H2ac4 (Histone H2A type 1-B) in Mus musculus

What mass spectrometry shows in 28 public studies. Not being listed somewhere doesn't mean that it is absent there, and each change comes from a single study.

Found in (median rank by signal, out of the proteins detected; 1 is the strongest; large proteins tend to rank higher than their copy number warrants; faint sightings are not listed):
• intestinal villus [#1 of 1000 (1 study)]
• intestinal crypt (Paneth cell-enriched) [#1 of 1000 (1 study)]
• gonadal white adipocytes [#10 of 7600 (1 study)]
• brainstem [#8 of 3300 (1 study)]
• ovary [#15 of 7900 (1 study)]
• intestinal smooth muscle [#6 of 960 (1 study)]
• Pfa1 embryonic fibroblasts [#17 of 1900 (1 study)]
• dorsal root ganglion macrophages [#24 of 1900 (1 study)]
• monocytic MDSCs [#30 of 1900 (1 study)]
• bone marrow myeloid cells [#13 of 300 (1 study)]
• GT1-7 cells [#72 of 3700 (1 study)]
• bronchoalveolar lavage fluid [#92 of 1900 (2 studies, 9 to 180)]
• glomeruli [#240 of 9700 (1 study)]
• neural progenitor cells [#86 of 1100 (1 study)]
• MC3T3 cells [#66 of 480 (1 study)]
• somatosensory cortex [#55 of 250 (1 study)]
• tendon [#74 of 210 (1 study)]
• hepatocellular carcinoma tumor [#190 of 1100 (1 study)]
• seminal vesicle [#130 of 560 (1 study)]
• sperm [#700 of 4200 (1 study)]
• periodontal ligament [#250 of 500 (1 study)]
• feces (microbial community with Mus musculus) [#270 of 500 (2 studies, 72 to 460)]

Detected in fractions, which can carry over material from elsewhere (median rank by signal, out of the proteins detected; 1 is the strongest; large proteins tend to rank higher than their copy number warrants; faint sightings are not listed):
• GT1-7 cells, mitochondria [#3 of 3400 (1 study)]
• gonadal white adipocytes, culture medium [#9 of 6900 (1 study)]
• GT1-7 cells, light organelle pellet [#14 of 3500 (1 study)]
• spinal cord, insoluble fraction [#79 of 3800 (1 study)]
• mouse embryonic fibroblasts, extracellular vesicles [#62 of 380 (1 study)]
• 4T1 cells, microvesicles [#71 of 460 (1 study)]
• liver, membranes [#220 of 3500 (1 study)]
• tail tendon, high salt/SDS extract [#240 of 1100 (1 study)]
• tail tendon, soluble fraction [#480 of 2600 (1 study)]
• heart left ventricle, soluble fraction [#840 of 3800 (1 study)]

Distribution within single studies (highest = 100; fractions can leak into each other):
• intestinal crypt (Paneth cell-enriched) 100, intestinal villus 90, intestinal smooth muscle 26
• fractions of 4T1 cells: small extracellular vesicles 100, blebbisomes 43, large extracellular vesicles 19, 2800 g pellet 15

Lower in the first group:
• Rbm20 R636Q knock-in vs wild type [NP-40 soluble fraction of left ventricles of 14-17 week old mice]: 1.7× (n=6)

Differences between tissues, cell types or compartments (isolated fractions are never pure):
• crypt region (Paneth cell-enriched) vs smooth muscle [laser-capture microdissected regions of mouse small intestine]: 3.6× higher (n=3)